## Rpn1, 26S proteasome non-ATPase regulatory subunit 2 in Drosophila melanogaster

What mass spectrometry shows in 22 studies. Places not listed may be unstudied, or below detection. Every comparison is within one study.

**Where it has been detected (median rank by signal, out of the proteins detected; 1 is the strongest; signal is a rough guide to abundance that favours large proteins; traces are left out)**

• S2R+ cells [no. 120 of 4200 (1 study)]
• testis [no. 210 of 5700 (1 study)]
• trachea [no. 120 of 700 (1 study)]
• prepupa [no. 460 of 6900 (1 study)]
• S2 cells (Drosophila melanogaster with Cricket paralysis virus) [no. 210 of 1400 (1 study)]
• S2 cells [no. 230 of 1400 (1 study)]
• embryo [no. 250 of 1600 (1 study)]
• midgut [no. 260 of 1400 (3 studies, 110 to 950)]
• flight muscle [no. 360 of 2200 (1 study)]
• larva [no. 620 of 5100 (2 studies, 430 to 810)]
• head [no. 680 of 5300 (3 studies, 540 to 720)]
• male accessory gland [no. 420 of 1500 (1 study)]
• whole body [no. 680 of 3100 (3 studies, 440 to 820)]
• female reproductive tract [no. 690 of 1700 (1 study)]

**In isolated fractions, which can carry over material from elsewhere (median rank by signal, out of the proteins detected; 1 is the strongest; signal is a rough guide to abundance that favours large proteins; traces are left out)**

• L2-4 cells, cytoplasm [no. 340 of 3300 (1 study)]
• L2-4 cells, membranes [no. 440 of 3900 (1 study)]
• brain, mitochondria [no. 350 of 2000 (1 study)]
• L2-4 cells, soluble nuclear extract [no. 490 of 3800 (1 study)]
• L2-4 cells, chromatin [no. 580 of 3400 (1 study)]
• S2 cells, lipid droplets [no. 790 of 4100 (1 study)]
• Kc167 cells, nucleus [no. 900 of 3600 (1 study)]

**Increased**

• salm knockdown vs wild type, in indirect flight muscles of adult Drosophila melanogaster: 1.5x (n=2)

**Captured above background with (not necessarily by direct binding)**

• anti-dCoREST pull-down vs IgG control, in anti-dCoREST pull-downs from nuclear extracts of Drosophila melanogaster S2 cells: 2.3x (n=4)